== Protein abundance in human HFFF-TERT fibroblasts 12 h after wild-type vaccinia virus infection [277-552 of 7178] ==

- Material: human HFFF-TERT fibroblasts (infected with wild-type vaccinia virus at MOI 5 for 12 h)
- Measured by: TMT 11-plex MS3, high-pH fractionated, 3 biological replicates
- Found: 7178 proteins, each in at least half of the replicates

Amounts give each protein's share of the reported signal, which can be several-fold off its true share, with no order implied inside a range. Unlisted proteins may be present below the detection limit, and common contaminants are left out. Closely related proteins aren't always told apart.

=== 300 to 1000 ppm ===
gene,name,organism
ACADVL,"Very long-chain specific acyl-CoA dehydrogenase, mitochondrial",Homo sapiens
ACIN1,Apoptotic chromatin condensation inducer in the nucleus,Homo sapiens
ACSL3,Fatty acid CoA ligase Acsl3,Homo sapiens
ACTR2,Actin-related protein 2,Homo sapiens
ACTR3,Actin-related protein 3,Homo sapiens
ADAR,Double-stranded RNA-specific adenosine deaminase,Homo sapiens
ADH5,Alcohol dehydrogenase class-3,Homo sapiens
AHCTF1,Protein ELYS,Homo sapiens
AHCY,Adenosylhomocysteinase,Homo sapiens
AKAP13,A-kinase anchor protein 13,Homo sapiens
AKAP9,A-kinase anchor protein 9,Homo sapiens
AKR1B1,Aldo-keto reductase family 1 member B1,Homo sapiens
ALDH18A1,Delta-1-pyrroline-5-carboxylate synthase,Homo sapiens
ALDH1L2,Mitochondrial 10-formyltetrahydrofolate dehydrogenase,Homo sapiens
ALDH7A1,Alpha-aminoadipic semialdehyde dehydrogenase,Homo sapiens
ANPEP,Aminopeptidase N,Homo sapiens
ANXA2,Annexin A2,Homo sapiens
ANXA4,Annexin A4,Homo sapiens
AP2A1,AP-2 complex subunit alpha-1,Homo sapiens
AP2M1,AP-2 complex subunit mu,Homo sapiens
ARHGEF2,Rho guanine nucleotide exchange factor 2,Homo sapiens
ASCC3,Activating signal cointegrator 1 complex subunit 3,Homo sapiens
ASPH,Aspartyl/asparaginyl beta-hydroxylase,Homo sapiens
ATIC,Bifunctional purine biosynthesis protein ATIC,Homo sapiens
ATL3,Atlastin-3,Homo sapiens
ATP1A1,Sodium/potassium-transporting ATPase subunit alpha-1,Homo sapiens
ATP2B1,Plasma membrane calcium-transporting ATPase 1,Homo sapiens
ATP5F1B,"ATP synthase F(1) complex subunit beta, mitochondrial",Homo sapiens
BASP1,Brain acid soluble protein 1,Homo sapiens
BCLAF1,Bcl-2-associated transcription factor 1,Homo sapiens
BZW1,eIF5-mimic protein 2,Homo sapiens
CAD,Multifunctional protein CAD,Homo sapiens
CAND1,Cullin-associated NEDD8-dissociated protein 1,Homo sapiens
CAPN1,Calpain-1 catalytic subunit,Homo sapiens
CAPN2,Calpain-2 catalytic subunit,Homo sapiens
CAPZB,F-actin-capping protein subunit beta,Homo sapiens
CARS1,"Cysteine--tRNA ligase, cytoplasmic",Homo sapiens
CCAR2,Cell cycle and apoptosis regulator protein 2,Homo sapiens
CCN1,CCN family member 1,Homo sapiens
CCT6A,T-complex protein 1 subunit zeta,Homo sapiens
CCT7,T-complex protein 1 subunit eta,Homo sapiens
CDC37,Hsp90 co-chaperone Cdc37,Homo sapiens
CDC42BPA,Serine/threonine-protein kinase MRCK alpha,Homo sapiens
CEP170,Centrosomal protein of 170 kDa,Homo sapiens
CHD4,Chromodomain-helicase-DNA-binding protein 4,Homo sapiens
CLIC1,Chloride intracellular channel protein 1,Homo sapiens
CLIP1,CAP-Gly domain-containing linker protein 1,Homo sapiens
CNN1,Calponin-1,Homo sapiens
CNN3,Calponin-3,Homo sapiens
COL1A2,Collagen alpha-2(I) chain,Homo sapiens
COL6A1,Collagen alpha-1(VI) chain,Homo sapiens
CRTAP,Cartilage-associated protein,Homo sapiens
CSDE1,Cold shock domain-containing protein E1,Homo sapiens
CSE1L,Exportin-2,Homo sapiens
CSPG4,Chondroitin sulfate proteoglycan 4,Homo sapiens
CTNNA1,Catenin alpha-1,Homo sapiens
CTNND1,Catenin delta-1,Homo sapiens
CTSB,Cathepsin B,Homo sapiens
CTTN,Src substrate cortactin,Homo sapiens
DARS1,"Aspartate--tRNA ligase, cytoplasmic",Homo sapiens
DBN1,Drebrin,Homo sapiens
DDB1,DNA damage-binding protein 1,Homo sapiens
DDX1,ATP-dependent RNA helicase DDX1,Homo sapiens
DDX21,Nucleolar RNA helicase 2,Homo sapiens
DDX39B,Spliceosome RNA helicase DDX39B,Homo sapiens
DDX3X,ATP-dependent RNA helicase DDX3X,Homo sapiens
DDX46,Probable ATP-dependent RNA helicase DDX46,Homo sapiens
DHX15,ATP-dependent RNA helicase DHX15,Homo sapiens
DIAPH1,Protein diaphanous homolog 1,Homo sapiens
DNAJC13,DnaJ homolog subfamily C member 13,Homo sapiens
DSTN,Destrin,Homo sapiens
DYNC1LI1,Cytoplasmic dynein 1 light intermediate chain 1,Homo sapiens
ECPAS,Proteasome adapter and scaffold protein ECM29,Homo sapiens
EFTUD2,116 kDa U5 small nuclear ribonucleoprotein component,Homo sapiens
EIF2S1,Eukaryotic translation initiation factor 2 subunit 1,Homo sapiens
EIF2S2,Eukaryotic translation initiation factor 2 subunit 2,Homo sapiens
EIF3B,Eukaryotic translation initiation factor 3 subunit B,Homo sapiens
EIF3D,Eukaryotic translation initiation factor 3 subunit D,Homo sapiens
EIF4B,Eukaryotic translation initiation factor 4B,Homo sapiens
EIF4G2,Eukaryotic translation initiation factor 4 gamma 2,Homo sapiens
ENAH,Protein enabled homolog,Homo sapiens
ERC1,ELKS/Rab6-interacting/CAST family member 1,Homo sapiens
ESYT1,Extended synaptotagmin-1,Homo sapiens
EZR,Ezrin,Homo sapiens
FBN1,Fibrillin-1,Homo sapiens
FBN2,Fibrillin-2,Homo sapiens
FHL1,Four and a half LIM domains protein 1,Homo sapiens
FHL2,Four and a half LIM domains protein 2,Homo sapiens
FKBP10,Peptidyl-prolyl cis-trans isomerase FKBP10,Homo sapiens
FKBP4,Peptidyl-prolyl cis-trans isomerase FKBP4,Homo sapiens
FUBP1,Far upstream element-binding protein 1,Homo sapiens
G6PD,Glucose-6-phosphate 1-dehydrogenase,Homo sapiens
GART,Trifunctional purine biosynthetic protein adenosine-3,Homo sapiens
GDI1,Rab GDP dissociation inhibitor alpha,Homo sapiens
GLUD1,"Glutamate dehydrogenase 1, mitochondrial",Homo sapiens
GMPS,GMP synthase [glutamine-hydrolyzing],Homo sapiens
GPI,Glucose-6-phosphate isomerase,Homo sapiens
GSTP1,Glutathione S-transferase P,Homo sapiens
H1-3,Histone H1.3,Homo sapiens
H3C1,Histone H3.1,Homo sapiens
HADHA,"Trifunctional enzyme subunit alpha, mitochondrial",Homo sapiens
HDGF,Hepatoma-derived growth factor,Homo sapiens
HECTD1,E3 ubiquitin-protein ligase HECTD1,Homo sapiens
HGS,Hepatocyte growth factor-regulated tyrosine kinase substrate,Homo sapiens
HNRNPA1,Heterogeneous nuclear ribonucleoprotein A1,Homo sapiens
HNRNPC,Heterogeneous nuclear ribonucleoproteins C1/C2,Homo sapiens
HNRNPDL,Heterogeneous nuclear ribonucleoprotein D-like,Homo sapiens
HNRNPUL1,Heterogeneous nuclear ribonucleoprotein U-like protein 1,Homo sapiens
HOOK3,Protein Hook homolog 3,Homo sapiens
HP1BP3,Heterochromatin protein 1-binding protein 3,Homo sapiens
HSD17B4,Peroxisomal multifunctional enzyme type 2,Homo sapiens
HSPA2,Heat shock-related 70 kDa protein 2,Homo sapiens
HUWE1,E3 ubiquitin-protein ligase HUWE1,Homo sapiens
IARS1,"Isoleucine--tRNA ligase, cytoplasmic",Homo sapiens
IDH1,Isocitrate dehydrogenase [NADP] cytoplasmic,Homo sapiens
IGF2BP3,Insulin-like growth factor 2 mRNA-binding protein 3,Homo sapiens
IGF2R,Cation-independent mannose-6-phosphate receptor,Homo sapiens
ILF2,Interleukin enhancer-binding factor 2,Homo sapiens
ILK,Scaffold protein ILK,Homo sapiens
IMPDH2,Inosine-5'-monophosphate dehydrogenase 2,Homo sapiens
IQGAP3,Ras GTPase-activating-like protein IQGAP3,Homo sapiens
ITGA1,Integrin alpha-1,Homo sapiens
ITGAV,Integrin alpha-V,Homo sapiens
KARS1,Lysine--tRNA ligase,Homo sapiens
KLC1,Kinesin light chain 1,Homo sapiens
KPNB1,Importin subunit beta-1,Homo sapiens
LAMB1,Laminin subunit beta-1,Homo sapiens
LAMC1,Laminin subunit gamma-1,Homo sapiens
LDHB,L-lactate dehydrogenase B chain,Homo sapiens
LMOD1,Leiomodin-1,Homo sapiens
LUZP1,Leucine zipper protein 1,Homo sapiens
MATR3,Matrin-3,Homo sapiens
MCM3,DNA replication licensing factor MCM3,Homo sapiens
MCM4,DNA replication licensing factor MCM4,Homo sapiens
MCM6,DNA replication licensing factor MCM6,Homo sapiens
MDH1,"Malate dehydrogenase, cytoplasmic",Homo sapiens
MDH2,"Malate dehydrogenase, mitochondrial",Homo sapiens
METAP2,Methionine aminopeptidase 2,Homo sapiens
MPRIP,Myosin phosphatase Rho-interacting protein,Homo sapiens
MTDH,Protein LYRIC,Homo sapiens
MYBBP1A,Myb-binding protein 1A,Homo sapiens
MYH14,Myosin-14,Homo sapiens
MYL6,Myosin light polypeptide 6,Homo sapiens
MYO18A,Unconventional myosin-XVIIIa,Homo sapiens
MYO1B,Unconventional myosin-Ib,Homo sapiens
NAP1L1,Nucleosome assembly protein 1-like 1,Homo sapiens
NARS1,"Asparagine--tRNA ligase, cytoplasmic",Homo sapiens
NASP,Nuclear autoantigenic sperm protein,Homo sapiens
NOLC1,Nucleolar and coiled-body phosphoprotein 1,Homo sapiens
NSF,Vesicle-fusing ATPase,Homo sapiens
NUP153,Nuclear pore complex protein Nup153,Homo sapiens
NUP98,Nuclear pore complex protein Nup98-Nup96,Homo sapiens
OPG035,Protein OPG035,Vaccinia virus
OPG062,Phosphoprotein OPG062,Vaccinia virus
OPG065,RNA-binding protein OPG065,Vaccinia virus
OPG074,Protein OPG074,Vaccinia virus
OPG088,Glutaredoxin-2,Vaccinia virus
OPG093,Late transcription factor 1,Vaccinia virus
OPG117,Uncoating factor OPG117,Vaccinia virus
OPG126,Viral late gene transcription factor 2,Vaccinia virus
OPG133,Early transcription factor 82 kDa subunit,Vaccinia virus
OPG137,Protein OPG137,Vaccinia virus
OPG146,Protein OPG146,Vaccinia virus
OPG162,Protein OPG162,Vaccinia virus
OPG180,DNA ligase,Vaccinia virus
OPG181,Protein OPG181,Vaccinia virus
P4HA2,Prolyl 4-hydroxylase subunit alpha-2,Homo sapiens
PABPC1,Polyadenylate-binding protein 1,Homo sapiens
PALM2AKAP2,PALM2-AKAP2 fusion protein,Homo sapiens
PARK7,Parkinson disease protein 7,Homo sapiens
PCNA,Proliferating cell nuclear antigen,Homo sapiens
PDLIM1,PDZ and LIM domain protein 1,Homo sapiens
PDLIM5,PDZ and LIM domain protein 5,Homo sapiens
PDS5A,Sister chromatid cohesion protein PDS5 homolog A,Homo sapiens
PDS5B,Sister chromatid cohesion protein PDS5 homolog B,Homo sapiens
PGD,"6-phosphogluconate dehydrogenase, decarboxylating",Homo sapiens
PGM1,Phosphoglucomutase-1,Homo sapiens
PHGDH,D-3-phosphoglycerate dehydrogenase,Homo sapiens
PLOD1,"Procollagen-lysine,2-oxoglutarate 5-dioxygenase 1",Homo sapiens
PNN,Pinin,Homo sapiens
PPA1,Inorganic pyrophosphatase,Homo sapiens
PPME1,Protein phosphatase methylesterase 1,Homo sapiens
PRPF3,U4/U6 small nuclear ribonucleoprotein Prp3,Homo sapiens
PRPF6,Pre-mRNA-processing factor 6,Homo sapiens
PSMA1,Proteasome subunit alpha type-1,Homo sapiens
PSMA7,Proteasome subunit alpha type-7,Homo sapiens
PSMC2,26S proteasome regulatory subunit 7,Homo sapiens
PSMC3,26S proteasome regulatory subunit 6A,Homo sapiens
PSMD12,26S proteasome non-ATPase regulatory subunit 12,Homo sapiens
PSMD3,26S proteasome non-ATPase regulatory subunit 3,Homo sapiens
PSME1,Proteasome activator complex subunit 1,Homo sapiens
PYGB,"Glycogen phosphorylase, brain form",Homo sapiens
RACK1,Small ribosomal subunit protein RACK1,Homo sapiens
RAD50,DNA repair protein RAD50,Homo sapiens
RARS1,"Arginine--tRNA ligase, cytoplasmic",Homo sapiens
RBM25,RNA-binding protein 25,Homo sapiens
RBMX,"RNA-binding motif protein, X chromosome",Homo sapiens
RECQL,ATP-dependent DNA helicase Q1,Homo sapiens
RPL10,Large ribosomal subunit protein uL16,Homo sapiens
RPL13,Large ribosomal subunit protein eL13,Homo sapiens
RPL13A,Large ribosomal subunit protein uL13,Homo sapiens
RPL18,Large ribosomal subunit protein eL18,Homo sapiens
RPL21,Large ribosomal subunit protein eL21,Homo sapiens
RPL24,Large ribosomal subunit protein eL24,Homo sapiens
RPL35A,Large ribosomal subunit protein eL33,Homo sapiens
RPL6,Large ribosomal subunit protein eL6,Homo sapiens
RPL7,Large ribosomal subunit protein uL30,Homo sapiens
RPL9,Large ribosomal subunit protein uL6,Homo sapiens
RPLP0,Large ribosomal subunit protein uL10,Homo sapiens
RPS10,Small ribosomal subunit protein eS10,Homo sapiens
RPS16,Small ribosomal subunit protein uS9,Homo sapiens
RPS17,Small ribosomal subunit protein eS17,Homo sapiens
RPS6,Small ribosomal subunit protein eS6,Homo sapiens
RPS9,Small ribosomal subunit protein uS4,Homo sapiens
RSU1,Ras suppressor protein 1,Homo sapiens
RTCB,RNA-splicing ligase RtcB homolog,Homo sapiens
SARS1,"Serine--tRNA ligase, cytoplasmic",Homo sapiens
SART3,"Spliceosome associated factor 3, U4/U6 recycling protein",Homo sapiens
SEC24D,Protein transport protein Sec24D,Homo sapiens
SEPTIN11,Septin-11,Homo sapiens
SEPTIN2,Septin-2,Homo sapiens
SEPTIN7,Septin-7,Homo sapiens
SERBP1,SERPINE1 mRNA-binding protein 1,Homo sapiens
SF3A1,Splicing factor 3A subunit 1,Homo sapiens
SF3B1,Splicing factor 3B subunit 1,Homo sapiens
SF3B2,Splicing factor 3B subunit 2,Homo sapiens
SF3B3,Splicing factor 3B subunit 3,Homo sapiens
SLK,STE20-like serine/threonine-protein kinase,Homo sapiens
SMC3,Structural maintenance of chromosomes protein 3,Homo sapiens
SMC4,Structural maintenance of chromosomes protein 4,Homo sapiens
SMCHD1,Structural maintenance of chromosomes flexible hinge domain-containing protein 1,Homo sapiens
SON,Protein SON,Homo sapiens
SPAG9,C-Jun-amino-terminal kinase-interacting protein 4,Homo sapiens
SPECC1L,Cytospin-A,Homo sapiens
SRP72,Signal recognition particle subunit SRP72,Homo sapiens
SRRT,Serrate RNA effector molecule homolog,Homo sapiens
STAT1,Signal transducer and activator of transcription 1-alpha/beta,Homo sapiens
STK10,Serine/threonine-protein kinase 10,Homo sapiens
SWAP70,Switch-associated protein 70,Homo sapiens
SYNCRIP,Heterogeneous nuclear ribonucleoprotein Q,Homo sapiens
SYNPO2,Synaptopodin-2,Homo sapiens
TARS1,"Threonine--tRNA ligase 1, cytoplasmic",Homo sapiens
TFRC,Transferrin receptor protein 1,Homo sapiens
TGFB1I1,Transforming growth factor beta-1-induced transcript 1 protein,Homo sapiens
TGM2,Protein-glutamine gamma-glutamyltransferase 2,Homo sapiens
THRAP3,Thyroid hormone receptor-associated protein 3,Homo sapiens
TJP1,Tight junction protein 1,Homo sapiens
TNPO1,Transportin-1,Homo sapiens
TNS1,Tensin-1,Homo sapiens
TNS3,Tensin-3,Homo sapiens
TOP1,DNA topoisomerase 1,Homo sapiens
TPP2,Tripeptidyl-peptidase 2,Homo sapiens
TPT1,Translationally-controlled tumor protein,Homo sapiens
TRIP11,Thyroid receptor-interacting protein 11,Homo sapiens
TUBB6,Tubulin beta-6 chain,Homo sapiens
TUFM,"Elongation factor Tu, mitochondrial",Homo sapiens
TXNDC5,Thioredoxin domain-containing protein 5,Homo sapiens
TXNRD1,"Thioredoxin reductase 1, cytoplasmic",Homo sapiens
UBA2,SUMO-activating enzyme subunit 2,Homo sapiens
UBA6,Ubiquitin-like modifier-activating enzyme 6,Homo sapiens
UBAP2L,Ubiquitin-associated protein 2-like,Homo sapiens
UCHL1,Ubiquitin carboxyl-terminal hydrolase isozyme L1,Homo sapiens
UPF1,Regulator of nonsense transcripts 1,Homo sapiens
USP14,Ubiquitin carboxyl-terminal hydrolase 14,Homo sapiens
USP5,Ubiquitin carboxyl-terminal hydrolase 5,Homo sapiens
USP7,Ubiquitin carboxyl-terminal hydrolase 7,Homo sapiens
USP9X,Ubiquitin carboxyl-terminal hydrolase 9X,Homo sapiens
VACWR010,Protein C10,Vaccinia virus
VAPA,Vesicle-associated membrane protein-associated protein A,Homo sapiens
VARS1,Valine--tRNA ligase,Homo sapiens
WARS1,"Tryptophan--tRNA ligase, cytoplasmic",Homo sapiens
YLPM1,YLP motif-containing protein 1,Homo sapiens
YWHAB,14-3-3 protein beta/alpha,Homo sapiens
YWHAG,14-3-3 protein gamma,Homo sapiens
YWHAH,14-3-3 protein eta,Homo sapiens
ZNF638,Zinc finger protein 638,Homo sapiens